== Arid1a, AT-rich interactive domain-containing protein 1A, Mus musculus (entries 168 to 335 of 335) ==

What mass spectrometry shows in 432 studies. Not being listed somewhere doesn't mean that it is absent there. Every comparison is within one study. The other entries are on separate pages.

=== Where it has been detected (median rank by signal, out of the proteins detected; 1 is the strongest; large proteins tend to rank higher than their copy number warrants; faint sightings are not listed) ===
• striatum  #2700 of 5100 (5 studies, 1700 to 2900)
• skin fibroblasts  #2800 of 5400 (1 study)
• MEF cells  #2700 of 5100 (1 study)
• CLU177 cells  #2400 of 4100 (1 study)
• cortical GFP-negative cells  #2400 of 3900 (2 studies, 2000 to 2800)
• testis  #3500 of 8400 (3 studies, 3400 to 4700)
• intestinal crypts  #2400 of 3800 (2 studies, 2300 to 2400)
• AML12 cells  #2500 of 4100 (3 studies, 870 to 3800)
• brain  #3000 of 6100 (19 studies, middle half 2600 to 3800)
• LM3 cells  #3000 of 5800 (1 study)
• blastocyst  #2600 of 4400 (3 studies, 1200 to 2800)
• dentate gyrus granule cell layer  #2400 of 3700 (1 study)
• cerebellum  #3200 of 6600 (5 studies, 1800 to 4400)
• astrocytes  #3300 of 6800 (2 studies, 2700 to 3800)
• NCU10K cells  #2400 of 3600 (1 study)
• macrophages  #3000 of 5500 (2 studies, 2700 to 3200)
• iKras PDAC cells  #2900 of 5100 (1 study)
• KPK cells  #2400 of 3700 (1 study)
• large intestine  #3400 of 7300 (1 study)
• LLC cells  #3000 of 5500 (1 study)
• GT1-7 cells  #2600 of 4200 (1 study)
• brown adipose tissue  #3200 of 6100 (3 studies, 3200 to 4500)
• liver  #3300 of 6600 (21 studies, middle half 2600 to 3700)
• prefrontal cortex  #3300 of 6300 (2 studies, 3000 to 3500)
• small intestine  #3200 of 6000 (2 studies, 2300 to 4100)
• intestinal epithelial cells  #3500 of 7300 (1 study)
• kidney tubules  #3100 of 5600 (1 study)
• tenocytes  #3300 of 6200 (1 study)
• pancreas  #3100 of 5300 (2 studies, 1300 to 4800)
• Pfa1 cells  #2700 of 4100 (1 study)
• thalamus  #4000 of 8800 (1 study)
• pancreatic islets  #3700 of 7200 (4 studies, 3300 to 3700)
• immortalized macrophages  #3100 of 4900 (1 study)
• gastric epithelial cells  #2900 of 4400 (1 study)
• left ventricle  #3100 of 4900 (2 studies, 3000 to 3200)
• thoracic aorta  #4000 of 7900 (1 study)
• right ventricle  #3200 of 5000 (2 studies)
• cultured hippocampal neurons  #3100 of 4400 (1 study)
• paw skin  #3900 of 6900 (2 studies, 3600 to 4100)
• Paneth cells (Mus musculus with Salmonella enterica)  #3200 of 4600 (1 study)
• dorsal root ganglion  #4200 of 7900 (3 studies, 2600 to 5300)
• hippocampal neurons  #4100 of 7300 (2 studies, 3800 to 4400)
• splenic red pulp macrophages  #3900 of 6400 (1 study)
• gonadal adipose tissue  #3900 of 6400 (1 study)
• cancer-associated fibroblasts  #3600 of 5500 (1 study)
• subcutaneous adipose tissue  #4600 of 8700 (1 study)
• right atrium  #3800 of 5500 (2 studies)
• brain endothelial cells  #4100 of 6400 (2 studies, 3700 to 4500)
• visceral adipose tissue  #4800 of 8700 (1 study)
• diaphragm  #4000 of 6100 (1 study)
• skeletal muscle  #4600 of 7500 (2 studies, 3800 to 5500)
• gonadal white adipocytes  #4900 of 7600 (1 study)
• hypothalamus  #4800 of 7100 (2 studies, 4700 to 4900)

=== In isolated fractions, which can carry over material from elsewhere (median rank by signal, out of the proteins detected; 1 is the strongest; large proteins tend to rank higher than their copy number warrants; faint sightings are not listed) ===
• embryonic fibroblasts, chromatin gradient fraction 2  #22 of 1900 (1 study)
• forebrain excitatory neurons, nucleus  #110 of 2100 (1 study)
• embryonic stem cells, nuclear extract  #190 of 3200 (2 studies, 150 to 220)
• embryonic stem cells, chromatin  #200 of 3500 (5 studies, 170 to 450)
• early differentiated embryonic stem cells, chromatin  #220 of 4200 (1 study)
• embryonic stem cells, mitotic chromosomes  #220 of 3100 (1 study)
• epiblast stem cells, chromatin  #270 of 4000 (1 study)
• cultured cancer cell lines, extracellular vesicles  #180 of 1400 (1 study)
• pancreas, soluble fraction  #370 of 4000 (1 study)
• brain, pericentric heterochromatin  #330 of 2800 (1 study)
• C2C12 cells, nucleus  #580 of 5800 (1 study)
• pluripotent stem cells, chromatin  #590 of 5600 (1 study)
• embryonic stem cells, nucleus  #600 of 4200 (3 studies, 200 to 900)
• brain, nucleus  #520 of 3100 (1 study)
• stem cells, chromatin  #660 of 4600 (1 study)
• bone marrow, cytoplasm  #910 of 7300 (1 study)
• SCLC cells, extracellular vesicles  #580 of 2300 (1 study)
• T-cell blasts, exosomes  #930 of 3100 (1 study)
• T-cell blasts, T-cell immunological synaptosomes  #980 of 3300 (1 study)
• bone marrow, membranes  #2500 of 8500 (1 study)

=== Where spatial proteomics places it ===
• nucleus, including nuclear pore complex  cortical neurons
• chromatin  E14TG2a cells

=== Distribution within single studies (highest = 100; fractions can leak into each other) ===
• glomerular endothelial cells 100, mesangial cells 60, podocytes 44
• blastocyst 100, morula 37, 8-cell embryo 30, MII oocytes 23, down to 4-cell embryo 16
• brain pericentric heterochromatin 100, brain nucleus 49, liver pericentric heterochromatin 26, liver nucleus 12
• microglia 100, cultured microglia 24, BV-2 cells 15
• small intestine 100, bone marrow 75, lung 70, kidney 68, down to subcutaneous white adipose tissue 42
• fractions of neural stem cells: nucleus 100, whole 15, cytosol 2

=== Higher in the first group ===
• blastocysts from C57BL/6J female x PWK/PhJ male mice, cultured in vitro from 8-cell embryos vs full-grown oocytes of C57BL/6J female mice | blastocyst vs full-grown oocyte | quantified only in Blastocyst (n=2)
• EpCAM+ colonic epithelial cells sorted from distal colon of C57BL/6 mice | wild-type C. rodentium-attached cells (6 dpi) vs uninfected | 1.5-fold (n=3)
• EpCAM+ colonic epithelial cells sorted from distal colon of C57BL/6 mice | CRM12 C. rodentium-attached cells (6 dpi) vs uninfected | 1.5-fold (n=3)
• mouse E14Tg2a embryonic stem cells | epiblast-like stem cells (72 h) vs 2iL ground state | 1.6-fold (n=3)
• immortalized mouse macrophages with CRISPR MARCKS knockout | LPS (24 h) vs untreated, in MARCKS knockout cells | 1.8-fold (n=3)
• intestinal epithelial cells isolated from the colon of mice | wild-type Citrobacter rodentium infection vs uninfected | 1.4-fold (n=2)
• left ventricle of adult mice | high-fat diet, L-NAME and chronic hypoxia vs standard chow diet | 1.8-fold (n=5)
• left ventricle of adult mice | chronic hypoxia added to high-fat diet and L-NAME vs high-fat diet and L-NAME alone | 1.7-fold (n=5)
• whole lenses of postnatal day 30 C57BL/6J mice vs whole lenses of postnatal day 1 C57BL/6J mice | postnatal day 30 vs postnatal day 1, wild type | 1.6-fold (n=3)
• right ventricle of adult mice | high-fat diet, L-NAME and chronic hypoxia vs standard chow diet | 2.7-fold (n=4)
• right ventricle of adult mice | chronic hypoxia vs standard chow diet (normoxia) | 2-fold (n=4)
• right ventricle of adult mice | chronic hypoxia added to high-fat diet and L-NAME vs high-fat diet and L-NAME alone | 1.7-fold (n=5)

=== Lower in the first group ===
• B cells purified from lymph nodes of adult C57BL/6 mice | anti-IgM + anti-CD40 (40 h) vs naive | 1.6-fold (n=3)
• B cells purified from lymph nodes of adult C57BL/6 mice | anti-IgM + anti-CD40 + IL-4 (40 h) vs naive | 1.5-fold (n=3)
• membrane fraction of bone marrow cells from INR leukemic mice co-cultured with bone marrow endothelial cells | Compound 27 Elovl1 inhibitor (7 days) vs vehicle | 1.7-fold (n=3)
• bone marrow-derived macrophages from mice | LPS (48 h) vs untreated, wild type | 3.1-fold (n=3)
• brain of C57BL/6J mice | 4 weeks vs 1 week of age | 1.8-fold (n=9)
• CD8+ T cells from wild-type mice | CD3/CD28 stimulation for 48 h vs not stimulated, Foxk1 knockout | 1.6-fold (n=4)
• ribosome-associated proteins enriched by RAPIDASH from mouse E14 embryonic stem cells vs ribosome-containing sucrose cushion pellet from mouse E14 embryonic stem cells | RAPIDASH eluate vs sucrose cushion pellet | 1.4-fold (n=3)
• neutrophils differentiated from mouse Hoxb8 cells for 4 days vs mouse Hoxb8 cell-derived progenitors, before differentiation | day 4 neutrophils vs day 0 progenitors, control cells | 1.7-fold (n=3)
• immortalized bone-marrow-derived macrophages from mice | Pam3CSK4 (100 ng/mL, 6 h) vs untreated | 2-fold (n=3)
• immortalized bone-marrow-derived macrophages from mice | Pam3CSK4 priming then transfected Kdo2-lipid A vs untreated | 1.5-fold (n=3)
• kidney of C57BL/6J mice | 4 weeks vs 1 week of age | 2.1-fold (n=10)
• lung tissue of mice | bleomycin vs saline, in Vcan heterozygous mice | 3.9-fold (n=3)
• cultured primary mouse mast cells | IgE, IL-4 and IL-33 vs untreated | 1.7-fold (n=4)
• naive CD4+ T cells purified from spleens of mice | 24 h activation with anti-CD3/CD28 vs resting, young mice | 1.6-fold (n=3)
• polysome fraction from neocortex of CD-1 mice | E17 vs E15.5 | 2-fold (n=3)
• oocytes isolated from mouse ovaries | postnatal day 10 vs day 5 | 2-fold (n=6)
• pancreatic islets of female mice | beta-cell Vps41 knockout vs floxed control | 1.7-fold (n=3)
• primary hepatocytes isolated from liver of adult male C57BL/6NTac mice and 2D-cultured vs liver of adult male C57BL/6NTac mice | 24 h 2D culture of primary hepatocytes vs whole liver | 2.5-fold (n=8)

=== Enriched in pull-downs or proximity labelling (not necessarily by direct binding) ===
• beta-TC3 mouse pancreatic beta cells | SMNDC1 pull-down vs control pull-down | quantified only in SMNDC1 IP (n=2)
• BioID streptavidin pull-downs from cultured mouse cortical neurons | MECP2 BioID pull-down vs luciferase BioID control | 2.1-fold (n=3)
• anti-GR ChIP pull-downs from mouse embryonic fibroblasts | anti-GR pull-down vs IgG pull-down, in wild-type cells | quantified only in wild-type GR (n=3)
• mitotic lysate pellet of metaphase-arrested mouse E14Tg2a embryonic stem cells | flow-sorted mitotic chromosomes vs mitotic lysate pellet | 5.9-fold (n=3)
• immunoprecipitates from mouse embryonic stem cells | anti-ARID1A pull-down vs IgG control pull-down | 1300-fold (n=2)
• anti-ARID1A pull-downs from mouse embryonic stem cells vs anti-rabbit IgG pull-downs from mouse embryonic stem cells | anti-ARID1A pull-down vs rabbit IgG control | 6200-fold (n=3)
• anti-NCAPH2 antibody (Bethyl A302-276A) pull-downs from mouse E14 embryonic stem cells | anti-NCAPH2 antibody pull-down vs rabbit IgG control | 360-fold (n=4)
• anti-FLAG pull-downs from nuclear lysates of mouse embryonic stem cells | Smarca5-FLAG pull-down vs untagged wild-type control pull-down | quantified only in Smarca5-FLAG (n=3)
• control-antibody and anti-ESRRB chromatin immunoprecipitates from crosslinked mouse E14 embryonic stem cells | anti-ESRRB IP vs control antibody IP, asynchronous cells | 34-fold (n=3)
• anti-GFP pull-downs from nuclear extracts of mouse E14 embryonic stem cells | SPIC-GFP pull-down vs wild-type control pull-down, 2i inhibitors and LIF for 3 days | 8.3-fold (n=3)
• anti-FLAG pull-downs from nuclear extracts of mouse embryonic stem cells | Flag-SUZ12-L pull-down vs untagged Suz12 knockout | quantified only in SUZ12-L rescue (n=3)
• streptavidin pull-downs from mouse gastruloids expressing a p300 proximity-labelling fusion | biotin-labelled p300 proximity pull-down vs no-biotin control | 5.4-fold (n=3)
• Cplx4 peptide affinity purifications from detergent extracts of adult mouse retina | wild-type Cplx4 peptide pull-down vs SNARE-binding-deficient mutant Cplx4 peptide pull-down | 2.1-fold (n=6, technical repeats)

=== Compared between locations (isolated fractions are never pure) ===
• Mus musculus | brain capillary fraction vs whole brain lysate | 2.9-fold higher (n=4)
• fractions of E14 mouse embryonic stem cells | nuclear extract vs cytosolic fraction | 13-fold higher (n=2)
• heart tissue of mice | left atrium vs left ventricle | 1.9-fold lower (n=3)
• Mus musculus | Lgr5-high cells vs Lgr5-low cells | 1.9-fold higher (n=12)
• Mus musculus nuclear extract | lung vs liver, ZT10 | 1.9-fold higher (n=3)
• mouse neural stem cells | nucleus vs whole cell input | 6.9-fold higher (n=4)
• mouse neural stem cells | nucleus vs cytosol | 42-fold higher (n=4)
• Mus musculus | podocytes vs endothelial cells | 2.3-fold lower (n=5)
• Mus musculus T-cell blasts | exosomes vs parental cell lysate | 2.8-fold higher (n=3)
• Mus musculus T-cell blasts | TIS vs parental cell lysate | 2.9-fold higher (n=3)

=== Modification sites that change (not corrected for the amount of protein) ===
• S1183 phosphorylation (A2BH40): mouse Ba/F3 pro-B cells expressing JAK2 V617F | MEK inhibitor vs DMSO | 2-fold lower (n=4)
• S1184 phosphorylation (UID11843): mouse IB10 embryonic stem cells | 1 Gy X-rays vs unirradiated, 24 h after irradiation | 1.8-fold higher (n=6)
• S1184 phosphorylation (UID11843): Xrcc5 (Ku80) knockout mouse IB10 embryonic stem cells | 1 Gy X-rays vs unirradiated, 0.5 h after irradiation, in Xrcc5 (Ku80) knockout cells | 2.6-fold higher (n=4)
• S1185 phosphorylation (A2BH40): mouse 3T3-L1 adipocytes differentiated in culture | dexamethasone vs untreated, both insulin-stimulated | 2.2-fold lower (n=4)
• S1185 phosphorylation (A2BH40): mouse embryonic stem cells grown in SILAC medium | etoposide (0.5 µM, 4 h) vs untreated | 3.2-fold higher (n=2)
• S1605 phosphorylation (A2BH40): mouse 3T3-L1 adipocytes differentiated in culture | insulin (100 nM, 10 min) vs no insulin, in control cells | 2.3-fold higher (n=6)
• S1605 phosphorylation (A2BH40): mouse 3T3-L1 adipocytes differentiated in culture | insulin (100 nM, 10 min) vs no insulin, in dexamethasone-treated cells | 2.1-fold higher (n=4)
• S1605 phosphorylation (A2BH40): mouse 3T3-L1 adipocytes differentiated in culture | TNF vs untreated, both insulin-stimulated | 2.3-fold lower (n=4)
• S1605 phosphorylation (A2BH40): mouse Ba/F3 pro-B cells expressing JAK2 | EPO vs untreated, wild-type JAK2 | 2-fold higher (n=4)
• S1610 phosphorylation (A2BH40): quiescent primary lung fibroblasts from mice, grown to confluence in culture | 32 °C vs 37 °C, both in 350 mOsm/l medium | 1.4-fold lower (n=2)
• S1917 phosphorylation (A2BH40): cultured hippocampal neurons from mouse embryos (DIV21) | high KCl (56 mM, 5 min) vs low KCl (5.6 mM, 5 min) | 2.2-fold higher (n=4)
• S1927 phosphorylation (A2BH40): Erk1-knockout, Erk2-null mouse embryonic stem cells expressing analogue-sensitive Erk2 Q103A and inducible cRAF-ErT2 | 4OHT induction of cRAF-ErT2 (2 h) vs non-induced, both with DMSO | 8.9-fold higher (n=3)
• S1927 phosphorylation (A2BH40): Erk1-knockout, Erk2-null mouse embryonic stem cells expressing analogue-sensitive Erk2 Q103A and inducible cRAF-ErT2 | 1-NM-PP1 vs DMSO pretreatment, both with 4OHT induction | 7.2-fold lower (n=3)
• S1942 phosphorylation (A2BH40): ULK1/ULK2 double knockout mouse embryonic fibroblasts | HBSS starvation (1 h) vs fed DMEM, in ULK1-re-expressing cells | 1.6-fold higher (n=5)
• S302 phosphorylation (A2BH40): mouse embryonic stem cells grown in SILAC medium | etoposide (0.5 µM, 4 h) vs untreated | 1.7-fold lower (n=2)
• S365 phosphorylation (A2BH40): mouse Ba/F3 pro-B cells expressing JAK2 | JAK2 V617F vs wild-type JAK2, both untreated | 1.5-fold lower (n=4)
• S365 phosphorylation (A2BH40): mouse Ba/F3 pro-B cells expressing JAK2 | ruxolitinib and EPO vs EPO alone, wild-type JAK2 | 1.7-fold lower (n=4)
• S384 phosphorylation (A2BH40): mouse Ba/F3 pro-B cells expressing JAK2 | JAK2 V617F vs wild-type JAK2, both untreated | 2.5-fold lower (n=4)
• S605 phosphorylation (A2BH40): mouse Ba/F3 pro-B cells expressing JAK2 | ruxolitinib and EPO vs EPO alone, wild-type JAK2 | 2.1-fold higher (n=4)
• S605 phosphorylation (UID11814): mouse IB10 embryonic stem cells | 0.1 Gy X-rays vs unirradiated, 0.5 h after irradiation | 2.1-fold higher (n=6)
• S605 phosphorylation (UID11814): mouse IB10 embryonic stem cells | 0.1 Gy X-rays vs unirradiated, 24 h after irradiation | 2.7-fold higher (n=6)
• S605 phosphorylation (UID11814): Xrcc5 (Ku80) knockout mouse IB10 embryonic stem cells | 1 Gy X-rays vs unirradiated, 0.5 h after irradiation, in Xrcc5 (Ku80) knockout cells | 3.6-fold lower (n=4)
• S605 phosphorylation (UID11814): Xrcc5 (Ku80) knockout mouse IB10 embryonic stem cells | 1 Gy X-rays vs unirradiated, 4 h after irradiation, in Xrcc5 (Ku80) knockout cells | 2.7-fold lower (n=4)
• S608 phosphorylation (UID11815): mouse IB10 embryonic stem cells | 0.1 Gy X-rays vs unirradiated, 0.5 h after irradiation | 2.4-fold higher (n=6)
• S699 phosphorylation (A2BH40): mouse Ba/F3 pro-B cells expressing JAK2 V617F | Ybx1 shRNA knockdown vs non-targeting shRNA | 1.7-fold higher (n=4)
• S699 phosphorylation (A2BH40): mouse embryonic stem cells (E14TG2a) differentiated towards epiblast-like cells | 72 h of epiblast-like cell induction vs untreated | 5.9-fold higher (n=4)
• S703 phosphorylation (A2BH40): mouse Ba/F3 pro-B cells expressing JAK2 | ruxolitinib and EPO vs EPO alone, wild-type JAK2 | 1.7-fold higher (n=4)
• S703 phosphorylation (A2BH40): ULK1/ULK2 double knockout mouse embryonic fibroblasts | HBSS starvation (1 h) vs fed DMEM, in ULK1-re-expressing cells | 1.5-fold lower (n=5)
• S703 phosphorylation (A2BH40): mouse embryonic stem cells (E14TG2a) differentiated towards epiblast-like cells | 72 h of epiblast-like cell induction vs untreated | 2.3-fold higher (n=4)
• S703 phosphorylation (A2BH40): mouse NIH3T3 cell clones stably expressing human Erk1 | day 3 vs day 1 after plating, wild-type Erk1 | 2-fold lower (n=3)
• S703 phosphorylation (A2BH40): mouse NIH3T3 cell clones stably expressing human Erk1 | day 3 vs day 1 after plating, Erk1 R84H | 2.4-fold lower (n=3)
• S706 phosphorylation (A2BH40): mouse 3T3-L1 adipocytes differentiated in culture | insulin (100 nM, 10 min) vs no insulin, in MPQ-treated cells | 69-fold higher (n=4)
• S765 phosphorylation (A2BH40): mouse embryonic stem cells (E14TG2a) differentiated towards epiblast-like cells | 72 h of epiblast-like cell induction vs untreated | 2.1-fold higher (n=4)
• S770 phosphorylation (A2BH40): mouse Ba/F3 pro-B cells expressing JAK2 | ruxolitinib and EPO vs EPO alone, wild-type JAK2 | quantified only in WT RUX+EPO (n=4)